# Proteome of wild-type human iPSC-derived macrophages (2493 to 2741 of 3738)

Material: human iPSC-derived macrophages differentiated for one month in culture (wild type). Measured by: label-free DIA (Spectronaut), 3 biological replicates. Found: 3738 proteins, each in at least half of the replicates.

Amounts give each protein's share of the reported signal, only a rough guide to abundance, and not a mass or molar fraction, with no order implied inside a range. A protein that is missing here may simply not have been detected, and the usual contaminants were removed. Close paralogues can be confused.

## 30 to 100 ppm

| gene | description |
| --- | --- |
| AAMDC | Mth938 domain-containing protein |
| ADISSP | Adipose-secreted signaling protein |
| ALDH1B1 | Aldehyde dehydrogenase X, mitochondrial |
| ALG3 | Dol-P-Man:Man(5)GlcNAc(2)-PP-Dol alpha-1,3-mannosyltransferase |
| ANKRD44 | Serine/threonine-protein phosphatase 6 regulatory ankyrin repeat subunit B |
| ARF5 | ADP-ribosylation factor 5 |
| ARFGEF2 | Brefeldin A-inhibited guanine nucleotide-exchange protein 2 |
| ARHGAP30 | Rho GTPase-activating protein 30 |
| ARHGEF1 | Rho guanine nucleotide exchange factor 1 |
| ARMC8 | Armadillo repeat-containing protein 8 |
| ATP6V0A2 | V-type proton ATPase 116 kDa subunit a 2 |
| BRI3BP | BRI3-binding protein |
| BROX | BRO1 domain-containing protein BROX |
| C19orf12 | Protein C19orf12 |
| C1QC | Complement C1q subcomponent subunit C |
| C2CD5 | C2 domain-containing protein 5 |
| C3 | Complement C3 |
| CBL | E3 ubiquitin-protein ligase CBL |
| CBR4 | 3-oxoacyl-[acyl-carrier-protein] reductase |
| CC2D1A | Coiled-coil and C2 domain-containing protein 1A |
| CCDC88A | Girdin |
| CEBPB | CCAAT/enhancer-binding protein beta |
| CELF1 | CUGBP Elav-like family member 1 |
| CHMP1A | Charged multivesicular body protein 1a |
| CHMP6 | Charged multivesicular body protein 6 |
| CIAPIN1 | Anamorsin |
| CIRBP | Cold-inducible RNA-binding protein |
| CLCC1 | Chloride channel CLIC-like protein 1 |
| CLPP | ATP-dependent Clp protease proteolytic subunit, mitochondrial |
| CNPY3 | Protein canopy homolog 3 |
| COA7 | Cytochrome c oxidase assembly factor 7 |
| COASY | Bifunctional coenzyme A synthase |
| COG6 | Conserved oligomeric Golgi complex subunit 6 |
| COPS6 | COP9 signalosome complex subunit 6 |
| COPS7A | COP9 signalosome complex subunit 7a |
| CORO2A | Coronin-2A |
| CPNE1 | Copine-1 |
| CRTAP | Cartilage-associated protein |
| CRTC1 | CREB-regulated transcription coactivator 1 |
| CSTF2T | Cleavage stimulation factor subunit 2 tau variant |
| CTBS | Di-N-acetylchitobiase |
| DCAF8 | DDB1- and CUL4-associated factor 8 |
| DHRS11 | Dehydrogenase/reductase SDR family member 11 |
| DMAC2L | ATP synthase subunit s, mitochondrial |
| DNAJC7 | DnaJ homolog subfamily C member 7 |
| DNAJC8 | DnaJ homolog subfamily C member 8 |
| DRG1 | Developmentally-regulated GTP-binding protein 1 |
| EEFSEC | Selenocysteine-specific elongation factor |
| EHD1 | EH domain-containing protein 1 |
| EIPR1 | EARP and GARP complex-interacting protein 1 |
| EMC10 | ER membrane protein complex subunit 10 |
| EML2 | Echinoderm microtubule-associated protein-like 2 |
| ENDOD1 | Endonuclease domain-containing 1 protein |
| ENG | Endoglin |
| ENY2 | Transcription and mRNA export factor ENY2 |
| ERAP2 | Endoplasmic reticulum aminopeptidase 2 |
| EXOC1 | Exocyst complex component 1 |
| FAM91A1 | Protein FAM91A1 |
| FAM98B | Protein FAM98B |
| FBXW11 | F-box/WD repeat-containing protein 11 |
| FKBP8 | Peptidyl-prolyl cis-trans isomerase FKBP8 |
| FLOT1 | Flotillin-1 |
| FMNL2 | Formin-like protein 2 |
| FN3K | Fructosamine-3-kinase |
| FNTB | Protein farnesyltransferase subunit beta |
| GATM | Glycine amidinotransferase, mitochondrial |
| GBP2 | Guanylate-binding protein 2 |
| GGA1 | ADP-ribosylation factor-binding protein GGA1 |
| GIGYF2 | GRB10-interacting GYF protein 2 |
| GIT1 | ARF GTPase-activating protein GIT1 |
| GNAQ | Guanine nucleotide-binding protein G(q) subunit alpha |
| GON7 | EKC/KEOPS complex subunit GON7 |
| GPD1L | Glycerol-3-phosphate dehydrogenase 1-like protein |
| GSPT2 | Eukaryotic peptide chain release factor GTP-binding subunit ERF3B |
| GSTT1 | Glutathione S-transferase theta-1 |
| HDAC1 | Histone deacetylase 1 |
| HNRNPLL | Heterogeneous nuclear ribonucleoprotein L-like |
| HTRA2 | Serine protease HTRA2, mitochondrial |
| IKBKG | NF-kappa-B essential modulator |
| ISCU | Iron-sulfur cluster assembly enzyme ISCU |
| ISOC1 | Isochorismatase domain-containing protein 1 |
| KIDINS220 | Kinase D-interacting substrate of 220 kDa |
| LANCL2 | LanC-like protein 2 |
| LGALS8 | Galectin-8 |
| LIMA1 | LIM domain and actin-binding protein 1 |
| LRCH4 | Leucine-rich repeat and calponin homology domain-containing protein 4 |
| LRRFIP2 | Leucine-rich repeat flightless-interacting protein 2 |
| LSM4 | U6 snRNA-associated Sm-like protein LSm4 |
| MAP2K6 | Dual specificity mitogen-activated protein kinase kinase 6 |
| MECR | Enoyl-[acyl-carrier-protein] reductase, mitochondrial |
| MINDY1 | Ubiquitin carboxyl-terminal hydrolase MINDY-1 |
| MITF | Microphthalmia-associated transcription factor |
| MLKL | Mixed lineage kinase domain-like protein |
| MME | Neprilysin |
| MMS19 | MMS19 nucleotide excision repair protein homolog |
| MPI | Mannose-6-phosphate isomerase |
| MRPL1 | Large ribosomal subunit protein uL1m |
| MRPL11 | Large ribosomal subunit protein uL11m |
| MRPL18 | Large ribosomal subunit protein uL18m |
| MRPL19 | Large ribosomal subunit protein bL19m |
| MRPL2 | Large ribosomal subunit protein uL2m |
| MRPL4 | Large ribosomal subunit protein uL4m |
| MRPS11 | Small ribosomal subunit protein uS11m |
| MRPS22 | Small ribosomal subunit protein mS22 |
| MRPS35 | Small ribosomal subunit protein mS35 |
| MRPS6 | Small ribosomal subunit protein bS6m |
| MTIF2 | Translation initiation factor IF-2, mitochondrial |
| MYCBP | c-Myc-binding protein |
| NADK2 | NAD kinase 2, mitochondrial |
| NAPG | Gamma-soluble NSF attachment protein |
| NAT1 | Arylamine N-acetyltransferase 1 |
| NDRG2 | Protein NDRG2 |
| NLRX1 | NLR family member X1 |
| NUDT14 | Uridine diphosphate glucose pyrophosphatase NUDT14 |
| NUMBL | Numb-like protein |
| NUP107 | Nuclear pore complex protein Nup107 |
| OSBPL1A | Oxysterol-binding protein-related protein 1 |
| OXA1L | Mitochondrial inner membrane protein OXA1L |
| OXR1 | Oxidation resistance protein 1 |
| P3H1 | Prolyl 3-hydroxylase 1 |
| PAAF1 | Proteasomal ATPase-associated factor 1 |
| PACS1 | Phosphofurin acidic cluster sorting protein 1 |
| PAFAH2 | Platelet-activating factor acetylhydrolase 2, cytoplasmic |
| PCNA | Proliferating cell nuclear antigen |
| PDP1 | [Pyruvate dehydrogenase [acetyl-transferring]]-phosphatase 1, mitochondrial |
| PFDN5 | Prefoldin subunit 5 |
| PGAM5 | Serine/threonine-protein phosphatase PGAM5, mitochondrial |
| PIGK | GPI-anchor transamidase |
| PIGS | GPI-anchor transamidase component PIGS |
| PIGU | GPI-anchor transamidase component PIGU |
| PIP4K2C | Phosphatidylinositol 5-phosphate 4-kinase type-2 gamma |
| PLAA | Phospholipase A-2-activating protein |
| PPP1R21 | Protein phosphatase 1 regulatory subunit 21 |
| PPP1R9B | Neurabin-2 |
| PPP3CB | Serine/threonine-protein phosphatase 2B catalytic subunit beta isoform |
| PPP4C | Serine/threonine-protein phosphatase 4 catalytic subunit |
| PRPF38A | Pre-mRNA-splicing factor 38A |
| PRPF6 | Pre-mRNA-processing factor 6 |
| PSAT1 | Phosphoserine aminotransferase |
| PSMB9 | Proteasome subunit beta type-9 |
| PSMG1 | Proteasome assembly chaperone 1 |
| PSPC1 | Paraspeckle component 1 |
| PYM1 | Partner of Y14 and mago |
| RAB27A | Ras-related protein Rab-27A |
| RABEPK | Rab9 effector protein with kelch motifs |
| RAPGEF1 | Rap guanine nucleotide exchange factor 1 |
| RASSF2 | Ras association domain-containing protein 2 |
| RBM25 | RNA-binding protein 25 |
| RBX1 | E3 ubiquitin-protein ligase RBX1 |
| RETREG2 | Reticulophagy regulator 2 |
| RIC8A | Chaperone Ric-8A |
| RNASEL | 2-5A-dependent ribonuclease |
| ROGDI | Protein rogdi homolog |
| RPA3 | Replication protein A 14 kDa subunit |
| SAE1 | SUMO-activating enzyme subunit 1 |
| SCO2 | Protein SCO2 homolog, mitochondrial |
| SEC24B | Protein transport protein Sec24B |
| SEC24D | Protein transport protein Sec24D |
| SF3A2 | Splicing factor 3A subunit 2 |
| SIRT2 | NAD-dependent protein deacetylase sirtuin-2 |
| SLC25A22 | Mitochondrial glutamate carrier 1 |
| SLC2A5 | Solute carrier family 2, facilitated glucose transporter member 5 |
| SLC35B2 | Adenosine 3'-phospho 5'-phosphosulfate transporter 1 |
| SLC4A2 | Anion exchange protein 2 |
| SMAD2 | Mothers against decapentaplegic homolog 2 |
| SMARCC1 | SWI/SNF complex subunit SMARCC1 |
| SMPD1 | Sphingomyelin phosphodiesterase |
| SMU1 | WD40 repeat-containing protein SMU1 |
| SNCA | Alpha-synuclein |
| SNRNP40 | U5 small nuclear ribonucleoprotein 40 kDa protein |
| SON | Protein SON |
| SPARC | SPARC |
| SPP1 | Osteopontin |
| SPRYD7 | SPRY domain-containing protein 7 |
| SPTAN1 | Spectrin alpha chain, non-erythrocytic 1 |
| SRSF10 | Serine/arginine-rich splicing factor 10 |
| STIM1 | Stromal interaction molecule 1 |
| STK4 | Serine/threonine-protein kinase 4 |
| STRIP1 | Striatin-interacting protein 1 |
| SYAP1 | Synapse-associated protein 1 |
| SYNGR1 | Synaptogyrin-1 |
| TAP1 | Antigen peptide transporter 1 |
| TAP2 | Antigen peptide transporter 2 |
| TCEA1 | Transcription elongation factor A protein 1 |
| THUMPD1 | THUMP domain-containing protein 1 |
| TMEM230 | Transmembrane protein 230 |
| TMEM245 | Transmembrane protein 245 |
| TMX4 | Thioredoxin-related transmembrane protein 4 |
| TPK1 | Thiamine pyrophosphokinase 1 |
| TRAPPC6B | Trafficking protein particle complex subunit 6B |
| TRIM47 | E3 ubiquitin-protein ligase TRIM47 |
| TUBB3 | Tubulin beta-3 chain |
| TXLNA | Alpha-taxilin |
| UBE3A | Ubiquitin-protein ligase E3A |
| UBE4A | Ubiquitin conjugation factor E4 A |
| UBR4 | E3 ubiquitin-protein ligase UBR4 |
| VBP1 | Prefoldin subunit 3 |
| VPS51 | Vacuolar protein sorting-associated protein 51 homolog |
| VPS53 | Vacuolar protein sorting-associated protein 53 homolog |
| WDR26 | WD repeat-containing protein 26 |
| WFS1 | Wolframin |
| ZPR1 | Zinc finger protein ZPR1 |

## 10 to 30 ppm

| gene | protein |
| --- | --- |
| ALG2 | Alpha-1,3/1,6-mannosyltransferase ALG2 |
| ARFIP2 | Arfaptin-2 |
| ATXN2L | Ataxin-2-like protein |
| CASP7 | Caspase-7 |
| CCS | Copper chaperone for superoxide dismutase |
| CHTOP | Chromatin target of PRMT1 protein |
| CKB | Creatine kinase B-type |
| CLINT1 | Clathrin interactor 1 |
| COMMD9 | COMM domain-containing protein 9 |
| CSTF3 | Cleavage stimulation factor subunit 3 |
| DENND4B | DENN domain-containing protein 4B |
| DOCK5 | Dedicator of cytokinesis protein 5 |
| ECI2 | Enoyl-CoA delta isomerase 2 |
| EXOC8 | Exocyst complex component 8 |
| FLOT2 | Flotillin-2 |
| FTH1 | Ferritin heavy chain |
| GSTM1 | Glutathione S-transferase Mu 1 |
| GTF2I | General transcription factor II-I |
| HECTD3 | E3 ubiquitin-protein ligase HECTD3 |
| HMGN1 | Non-histone chromosomal protein HMG-14 |
| IGBP1 | Immunoglobulin-binding protein 1 |
| IPO9 | Importin-9 |
| ISG15 | Ubiquitin-like protein ISG15 |
| LARP4B | La-related protein 4B |
| MAN2B2 | Epididymis-specific alpha-mannosidase |
| METAP1 | Methionine aminopeptidase 1 |
| MRPL21 | Large ribosomal subunit protein bL21m |
| MTA2 | Metastasis-associated protein MTA2 |
| NAA15 | N-alpha-acetyltransferase 15, NatA auxiliary subunit |
| NDUFA12 | NADH dehydrogenase [ubiquinone] 1 alpha subcomplex subunit 12 |
| NHERF1 | Na(+)/H(+) exchange regulatory cofactor NHE-RF1 |
| NUP155 | Nuclear pore complex protein Nup155 |
| NUP205 | Nuclear pore complex protein Nup205 |
| NUP54 | Nucleoporin p54 |
| OTULIN | Ubiquitin thioesterase otulin |
| PIP4P2 | Type 2 phosphatidylinositol 4,5-bisphosphate 4-phosphatase |
| POFUT1 | GDP-fucose protein O-fucosyltransferase 1 |
| PPP1R14B | Protein phosphatase 1 regulatory subunit 14B |
| PRPS2 | Ribose-phosphate pyrophosphokinase 2 |
| PSMG3 | Proteasome assembly chaperone 3 |
| QPRT | Nicotinate-nucleotide pyrophosphorylase [carboxylating] |
| RBM4 | RNA-binding protein 4 |
| RNMT | mRNA cap guanine-N(7) methyltransferase |
| SARS2 | Serine--tRNA ligase, mitochondrial |
| SHOC2 | Leucine-rich repeat protein SHOC-2 |
| TNKS1BP1 | 182 kDa tankyrase-1-binding protein |
| TNPO3 | Transportin-3 |